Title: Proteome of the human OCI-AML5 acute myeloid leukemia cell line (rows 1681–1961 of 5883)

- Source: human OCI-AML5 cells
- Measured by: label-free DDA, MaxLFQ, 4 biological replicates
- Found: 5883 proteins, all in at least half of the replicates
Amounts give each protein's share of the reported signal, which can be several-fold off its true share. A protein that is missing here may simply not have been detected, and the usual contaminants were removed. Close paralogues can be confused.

Ribosome quality control complex subunit NEMF (NEMF): 87 ppm; NADH dehydrogenase [ubiquinone] flavoprotein 2, mitochondrial (NDUFV2): 87 ppm; Endophilin-B1 (SH3GLB1): 87 ppm; Palmitoyl-protein thioesterase ABHD10, mitochondrial (ABHD10): 87 ppm; Ras-related protein Rab-1B (RAB1B): 87 ppm; Interferon-stimulated 20 kDa exonuclease-like 2 (ISG20L2): 87 ppm; Metaxin-1 (MTX1): 87 ppm; Small acidic protein (SMAP): 87 ppm; Polypyrimidine tract-binding protein 3 (PTBP3): 87 ppm; Protein bicaudal D homolog 2 (BICD2): 87 ppm; Zinc finger CCCH domain-containing protein 11A (ZC3H11A): 87 ppm; Mitochondrial import receptor subunit TOM5 homolog (TOMM5): 86 ppm; ADP-ribosylation factor 4 (ARF4): 86 ppm; PALM2-AKAP2 fusion protein (PALM2AKAP2): 86 ppm; Calcineurin subunit B type 1 (PPP3R1): 86 ppm; Uridine-cytidine kinase 2 (UCK2): 86 ppm; Syntaxin-7 (STX7): 86 ppm; Sarcoplasmic/endoplasmic reticulum calcium ATPase 3 (ATP2A3): 86 ppm; E3 ubiquitin-protein ligase listerin (LTN1): 86 ppm; U6 snRNA-associated Sm-like protein LSm8 (LSM8): 86 ppm; H/ACA ribonucleoprotein complex subunit 2 (NHP2): 86 ppm; Vacuolar protein sorting-associated protein 52 homolog (VPS52): 86 ppm.
Carboxypeptidase D (CPD): 86 ppm; Transmembrane emp24 domain-containing protein 9 (TMED9): 86 ppm; Cysteine and glycine-rich protein 3 (CSRP3): 86 ppm; Talin-2 (TLN2): 86 ppm; Squalene synthase (FDFT1): 86 ppm; Transformation/transcription domain-associated protein (TRRAP): 86 ppm; DNA-binding protein Ikaros (IKZF1): 85 ppm; Ribonuclease H2 subunit C (RNASEH2C): 85 ppm; DNA ligase 3 (LIG3): 85 ppm; Cyclin-dependent kinase 12 (CDK12): 85 ppm; Endoribonuclease Dicer (DICER1): 85 ppm; Tubulin-specific chaperone D (TBCD): 85 ppm; CAAX prenyl protease 1 homolog (ZMPSTE24): 85 ppm; Phosphatidylinositol 3-kinase regulatory subunit alpha (PIK3R1): 85 ppm; Thiosulfate sulfurtransferase (TST): 85 ppm; OCIA domain-containing protein 1 (OCIAD1): 85 ppm; Glycogen phosphorylase, brain form (PYGB): 85 ppm; Guanine nucleotide-binding protein G(s) subunit alpha isoforms short (GNAS): 85 ppm; Casein kinase II subunit alpha' (CSNK2A2): 84 ppm; FMR1-interacting protein NUFIP2 (NUFIP2): 84 ppm; Coiled-coil and C2 domain-containing protein 1A (CC2D1A): 84 ppm; Small ribosomal subunit protein mS27 (MRPS27): 84 ppm.
Cytochrome c oxidase subunit NDUFA4 (NDUFA4): 84 ppm; Wings apart-like protein homolog (WAPL): 84 ppm; Spermine synthase (SMS): 84 ppm; Sorting nexin-27 (SNX27): 84 ppm; cAMP-dependent protein kinase type II-alpha regulatory subunit (PRKAR2A): 84 ppm; Nicastrin (NCSTN): 83 ppm; Mitochondrial inner membrane protein OXA1L (OXA1L): 83 ppm; NEDD8-activating enzyme E1 catalytic subunit (UBA3): 83 ppm; Protein PRRC2A (PRRC2A): 83 ppm; Deoxynucleoside triphosphate triphosphohydrolase SAMHD1 (SAMHD1): 83 ppm; Disco-interacting protein 2 homolog B (DIP2B): 83 ppm; Zinc finger protein ZPR1 (ZPR1): 83 ppm; Protein 4.1 (EPB41): 83 ppm; HBS1-like protein (HBS1L): 83 ppm; Ribosomal RNA small subunit methyltransferase NEP1 (EMG1): 83 ppm; Neurobeachin-like protein 2 (NBEAL2): 83 ppm; Centromere/kinetochore protein zw10 homolog (ZW10): 83 ppm; WAS/WASL-interacting protein family member 1 (WIPF1): 83 ppm; Ribosome biogenesis protein BMS1 homolog (BMS1): 83 ppm; Protein disulfide-isomerase TMX3 (TMX3): 82 ppm; Nuclear pore complex protein Nup88 (NUP88): 82 ppm; MARCKS-related protein (MARCKSL1): 82 ppm.
Glycerol-3-phosphate dehydrogenase, mitochondrial (GPD2): 82 ppm; Enoyl-CoA delta isomerase 1, mitochondrial (ECI1): 82 ppm; COP9 signalosome complex subunit 7b (COPS7B): 82 ppm; Replication factor C subunit 4 (RFC4): 82 ppm; Translation initiation factor eIF2B subunit beta (EIF2B2): 82 ppm; Epoxide hydrolase 1 (EPHX1): 82 ppm; U3 small nucleolar RNA-interacting protein 2 (RRP9): 82 ppm; Kinesin-like protein KIF2A (KIF2A): 82 ppm; Transmembrane protein 33 (TMEM33): 82 ppm; Alpha-adducin (ADD1): 82 ppm; Phosphatidylinositol 3,4,5-trisphosphate-dependent Rac exchanger 1 protein (PREX1): 82 ppm; Scaffold protein ILK (ILK): 82 ppm; SWI/SNF-related matrix-associated actin-dependent regulator of chromatin subfamily A member 2 (SMARCA2): 82 ppm; WD repeat-containing protein 3 (WDR3): 81 ppm; WASH complex subunit 5 (WASHC5): 81 ppm; F-BAR and double SH3 domains protein 2 (FCHSD2): 81 ppm; THO complex subunit 1 (THOC1): 81 ppm; E3 UFM1-protein ligase 1 (UFL1): 81 ppm; Cytochrome c oxidase copper chaperone (COX17): 81 ppm; TELO2-interacting protein 1 homolog (TTI1): 81 ppm; Dedicator of cytokinesis protein 11 (DOCK11): 81 ppm; Reticulon-3 (RTN3): 81 ppm.
V-type proton ATPase subunit G 1 (ATP6V1G1): 81 ppm; Threonine--tRNA ligase, mitochondrial (TARS2): 81 ppm; Amyloid beta A4 precursor protein-binding family B member 1-interacting protein (APBB1IP): 81 ppm; Kinesin-like protein KIF15 (KIF15): 81 ppm; Hippocalcin-like protein 1 (HPCAL1): 81 ppm; Guanine nucleotide-binding protein G(I)/G(S)/G(T) subunit beta-2 (GNB2): 81 ppm; Serine/threonine-protein phosphatase 6 catalytic subunit (PPP6C): 81 ppm; Glutamine--fructose-6-phosphate aminotransferase [isomerizing] 1 (GFPT1): 81 ppm; Protein mago nashi homolog 2 (MAGOHB/MAGOH): 80 ppm; Heme oxygenase 2 (HMOX2): 80 ppm; Actin-related protein 2/3 complex subunit 5-like protein (ARPC5L): 80 ppm; Gephyrin (GPHN): 80 ppm; Rho GTPase-activating protein 15 (ARHGAP15): 80 ppm; Dynein light chain 1, cytoplasmic (DYNLL1): 80 ppm; Golgi reassembly-stacking protein 2 (GORASP2): 80 ppm; Regulation of nuclear pre-mRNA domain-containing protein 2 (RPRD2): 80 ppm; Calcium/calmodulin-dependent protein kinase type II subunit delta (CAMK2D): 80 ppm; Cytoplasmic aconitate hydratase (ACO1): 80 ppm; Nitric oxide synthase-interacting protein (NOSIP): 80 ppm; Translation initiation factor eIF2B subunit alpha (EIF2B1): 80 ppm; Phosphatidylinositol 4,5-bisphosphate 3-kinase catalytic subunit delta isoform (PIK3CD): 80 ppm; NPC intracellular cholesterol transporter 2 (NPC2): 80 ppm.
Cleavage stimulation factor subunit 3 (CSTF3): 80 ppm; Beta-glucuronidase (GUSB): 80 ppm; Ribosomal protein uL30-like (RPL7L1): 79 ppm; Nuclear RNA export factor 1 (NXF1): 79 ppm; Carnitine O-palmitoyltransferase 2, mitochondrial (CPT2): 79 ppm; Cleavage stimulation factor subunit 1 (CSTF1): 79 ppm; Mitochondrial import inner membrane translocase subunit Tim8 B (TIMM8B): 79 ppm; Mitochondrial 2-oxoglutarate/malate carrier protein (SLC25A11): 79 ppm; Inositol monophosphatase 1 (IMPA1): 79 ppm; Small ribosomal subunit protein mS22 (MRPS22): 79 ppm; Nucleolar protein 16 (NOP16): 79 ppm; L-aminoadipate-semialdehyde dehydrogenase-phosphopantetheinyl transferase (AASDHPPT): 79 ppm; Targeting protein for Xklp2 (TPX2): 79 ppm; Nucleoporin NUP188 (NUP188): 79 ppm; 26S proteasome non-ATPase regulatory subunit 9 (PSMD9): 78 ppm; mRNA export factor RAE1 (RAE1): 78 ppm; Pre-mRNA-splicing factor ATP-dependent RNA helicase DHX16 (DHX16): 78 ppm; Small nuclear ribonucleoprotein E (SNRPE): 78 ppm; Histone-arginine methyltransferase CARM1 (CARM1): 78 ppm; Microsomal glutathione S-transferase 1 (MGST1): 78 ppm; Progranulin (GRN): 78 ppm; 5'-3' exonuclease PLD4 (PLD4): 78 ppm.
Dedicator of cytokinesis protein 10 (DOCK10): 78 ppm; Translation initiation factor eIF2B subunit gamma (EIF2B3): 78 ppm; Ras suppressor protein 1 (RSU1): 78 ppm; Oxysterol-binding protein 1 (OSBP): 78 ppm; Methylcrotonoyl-CoA carboxylase beta chain, mitochondrial (MCCC2): 78 ppm; Programmed cell death protein 10 (PDCD10): 78 ppm; AMP deaminase 2 (AMPD2): 77 ppm; Paired amphipathic helix protein Sin3a (SIN3A): 77 ppm; Glycogenin-1 (GYG1): 77 ppm; Serine/threonine-protein phosphatase 6 regulatory ankyrin repeat subunit B (ANKRD44): 77 ppm; Vacuolar protein sorting-associated protein VTA1 homolog (VTA1): 77 ppm; Small ribosomal subunit protein uS7m (MRPS7): 77 ppm; Translocator protein (TSPO): 77 ppm; Glutamyl-tRNA(Gln) amidotransferase subunit C, mitochondrial (H0YIV9): 77 ppm; Protein NDRG3 (NDRG3): 77 ppm; Suppressor of SWI4 1 homolog (PPAN): 77 ppm; Nucleoporin Nup43 (NUP43): 77 ppm; Nucleolar pre-ribosomal-associated protein 1 (URB1): 77 ppm; WD repeat and HMG-box DNA-binding protein 1 (WDHD1): 77 ppm; Friend leukemia integration 1 transcription factor (FLI1): 77 ppm; Gamma-tubulin complex component 2 (TUBGCP2): 77 ppm; La-related protein 4B (LARP4B): 77 ppm.
Probable ATP-dependent RNA helicase DDX56 (DDX56): 77 ppm; Signal-induced proliferation-associated protein 1 (SIPA1): 76 ppm; Ubiquitin-like-conjugating enzyme ATG3 (ATG3): 76 ppm; Coatomer subunit zeta-1 (COPZ1): 76 ppm; Periodic tryptophan protein 1 homolog (PWP1): 76 ppm; E3 ubiquitin-protein ligase RBBP6 (RBBP6): 76 ppm; Serine/threonine-protein phosphatase CPPED1 (CPPED1): 76 ppm; Mitotic spindle assembly checkpoint protein MAD2A (MAD2L1): 76 ppm; WD repeat-containing protein 74 (WDR74): 76 ppm; Exosome complex component MTR3 (EXOSC6): 76 ppm; Neurolysin, mitochondrial (NLN): 76 ppm; Biorientation of chromosomes in cell division protein 1-like 1 (BOD1L1): 76 ppm; NADH dehydrogenase [ubiquinone] 1 beta subcomplex subunit 11, mitochondrial (NDUFB11): 76 ppm; Negative elongation factor A (NELFA): 76 ppm; Syntenin-1 (SDCBP): 76 ppm; Integrator complex assembly factor BRAT1 (BRAT1): 76 ppm; CD81 antigen (CD81): 76 ppm; N-acetyl-D-glucosamine kinase (NAGK): 76 ppm; Protein SCAF11 (SCAF11): 76 ppm; Small ubiquitin-related modifier 3 (SUMO3): 75 ppm; Ubiquitin-like modifier-activating enzyme 7 (UBA7): 75 ppm; NADH dehydrogenase [ubiquinone] iron-sulfur protein 6, mitochondrial (NDUFS6): 75 ppm.
Neutrophil cytosol factor 1 (NCF1/NCF1B/NCF1C): 75 ppm; Ras-related protein Rab-32 (RAB32): 75 ppm; Ribosomal protein S6 kinase alpha-3 (RPS6KA3): 75 ppm; Exportin-4 (XPO4): 75 ppm; Pre-mRNA-splicing factor ATP-dependent RNA helicase PRP16 (DHX38): 75 ppm; Heterogeneous nuclear ribonucleoprotein H2 (HNRNPH2): 75 ppm; Coiled-coil domain-containing protein 12 (CCDC12): 75 ppm; Clathrin light chain B (CLTB): 75 ppm; PRA1 family protein 3 (ARL6IP5): 75 ppm; Phosphoenolpyruvate carboxykinase [GTP], mitochondrial (PCK2): 75 ppm; N(G),N(G)-dimethylarginine dimethylaminohydrolase 1 (DDAH1): 75 ppm; Ubiquitin-like protein 5 (UBL5): 75 ppm; Electrogenic aspartate/glutamate antiporter SLC25A13, mitochondrial (SLC25A13): 75 ppm; Lysosomal acid glucosylceramidase (GBA1): 75 ppm; Beta-centractin (ACTR1B): 75 ppm; Cullin-2 (CUL2): 75 ppm; Large ribosomal subunit protein mL46 (MRPL46): 75 ppm; Nuclear distribution protein nudE homolog 1 (NDE1): 74 ppm; Serine/threonine-protein phosphatase 2A activator (PTPA): 74 ppm; Replication factor C subunit 1 (RFC1): 74 ppm; Prostaglandin E synthase 2 (PTGES2): 74 ppm; FAS-associated factor 2 (FAF2): 74 ppm.
tRNA (guanine(27)-N(2))-dimethyltransferase (TRMT1L): 74 ppm; Beta-catenin-like protein 1 (CTNNBL1): 74 ppm; Leucyl-cystinyl aminopeptidase (LNPEP): 74 ppm; Ankyrin repeat and KH domain-containing protein 1 (ANKHD1): 74 ppm; Alpha-centractin (ACTR1A): 74 ppm; Transmembrane 9 superfamily member 2 (TM9SF2): 74 ppm; Endophilin-A2 (SH3GL1): 74 ppm; Thioredoxin domain-containing protein 9 (TXNDC9): 74 ppm; Lipid droplet-regulating VLDL assembly factor AUP1 (AUP1): 74 ppm; DNA-directed RNA polymerases I, II, and III subunit RPABC3 (POLR2H): 74 ppm; Protein phosphatase 1A (PPM1A): 74 ppm; Acyl-coenzyme A thioesterase 2, mitochondrial (ACOT2): 73 ppm; DNA fragmentation factor subunit alpha (DFFA): 73 ppm; Phosphoribosyl pyrophosphate synthase-associated protein 2 (PRPSAP2): 73 ppm; Leucine-rich repeat and calponin homology domain-containing protein 4 (LRCH4): 73 ppm; BRO1 domain-containing protein BROX (BROX): 73 ppm; C-Jun-amino-terminal kinase-interacting protein 4 (SPAG9): 73 ppm; 5'-AMP-activated protein kinase catalytic subunit alpha-1 (PRKAA1): 73 ppm; Negative elongation factor B (NELFB): 73 ppm; DDRGK domain-containing protein 1 (DDRGK1): 73 ppm; Large ribosomal subunit protein mL38 (MRPL38): 73 ppm; Cation-independent mannose-6-phosphate receptor (IGF2R): 72 ppm.
DBIRD complex subunit ZNF326 (ZNF326): 72 ppm; ATP synthase F(0) complex subunit k, mitochondrial (ATP5MK): 72 ppm; Sepiapterin reductase (SPR): 72 ppm; U6 snRNA-associated Sm-like protein LSm6 (LSM6): 72 ppm; Glycine amidinotransferase, mitochondrial (GATM): 72 ppm; RNA polymerase-associated protein RTF1 homolog (RTF1): 72 ppm; Huntingtin (HTT): 72 ppm; DnaJ homolog subfamily C member 13 (DNAJC13): 72 ppm; Pyridoxine-5'-phosphate oxidase (PNPO): 72 ppm; CDGSH iron-sulfur domain-containing protein 2 (CISD2): 72 ppm; Protein KRI1 homolog (KRI1): 72 ppm; Charged multivesicular body protein 1a (CHMP1A): 72 ppm; MOB kinase activator 1A (MOB1A): 72 ppm; Amyloid beta precursor like protein 2 (APLP2): 72 ppm; Calcineurin B homologous protein 3 (TESC): 72 ppm; Adenylate kinase 4, mitochondrial (AK4): 71 ppm; Zinc finger CCCH domain-containing protein 4 (ZC3H4): 71 ppm; Selenide, water dikinase 1 (SEPHS1): 71 ppm; Heat shock 70 kDa protein 14 (HSPA14): 71 ppm; Afadin (AFDN): 71 ppm; Telomere length regulation protein TEL2 homolog (TELO2): 71 ppm; Kinesin-like protein KIF2C (KIF2C): 71 ppm.
Multifunctional methyltransferase subunit TRM112-like protein (TRMT112): 71 ppm; General transcription factor IIF subunit 1 (GTF2F1): 71 ppm; U3 small nucleolar ribonucleoprotein protein MPP10 (MPHOSPH10): 71 ppm; LIM and senescent cell antigen-like-containing domain protein 1 (LIMS1): 71 ppm; NADH dehydrogenase [ubiquinone] 1 alpha subcomplex subunit 6 (NDUFA6): 71 ppm; DENN domain-containing protein 3 (DENND3): 71 ppm; Nipped-B-like protein (NIPBL): 71 ppm; Methyl-CpG-binding domain protein 3 (MBD3): 71 ppm; NADH dehydrogenase [ubiquinone] 1 alpha subcomplex subunit 7 (NDUFA7): 71 ppm; Cystathionine beta-synthase (CBS): 71 ppm; TATA-binding protein-associated factor 172 (BTAF1): 71 ppm; DNA-directed RNA polymerases I and III subunit RPAC1 (POLR1C): 70 ppm; Oxidized purine nucleoside triphosphate hydrolase (NUDT1): 70 ppm; Rabankyrin-5 (ANKFY1): 70 ppm; UDP-N-acetylhexosamine pyrophosphorylase (UAP1): 70 ppm; E3 ubiquitin-protein ligase RNF114 (RNF114): 70 ppm; Tyrosine-protein phosphatase non-receptor type substrate 1 (SIRPA): 70 ppm; Pre-mRNA-splicing factor SPF27 (BCAS2): 70 ppm; Signal peptidase complex subunit 2 (SPCS2): 70 ppm; Huntingtin-interacting protein K (HYPK): 70 ppm; Phosducin-like protein 3 (PDCL3): 70 ppm; THO complex subunit 5 (THOC5): 70 ppm.
CXXC motif containing zinc binding protein (CZIB): 70 ppm; RNA polymerase-associated protein CTR9 homolog (CTR9): 70 ppm; Kynurenine--oxoglutarate transaminase 3 (KYAT3): 70 ppm; Ribose-phosphate pyrophosphokinase 2 (PRPS2): 70 ppm; Small ribosomal subunit protein uS2m (MRPS2): 70 ppm; Cytoskeleton-associated protein 4 (CKAP4): 70 ppm; Mitochondrial inner membrane m-AAA protease component paraplegin (SPG7): 70 ppm; Rho guanine nucleotide exchange factor 18 (ARHGEF18): 70 ppm; RNA-binding protein with serine-rich domain 1 (RNPS1): 70 ppm; DNA replication complex GINS protein PSF3 (GINS3): 69 ppm; Calpain-2 catalytic subunit (CAPN2): 69 ppm; Glycerol-3-phosphate phosphatase (PGP): 69 ppm; RNA polymerase II subunit A C-terminal domain phosphatase (CTDP1): 69 ppm; COMM domain-containing protein 9 (COMMD9): 69 ppm; Glutamate--cysteine ligase regulatory subunit (GCLM): 69 ppm; Deoxycytidine kinase (DCK): 69 ppm; ATP synthase F(0) complex subunit e, mitochondrial (ATP5ME): 69 ppm.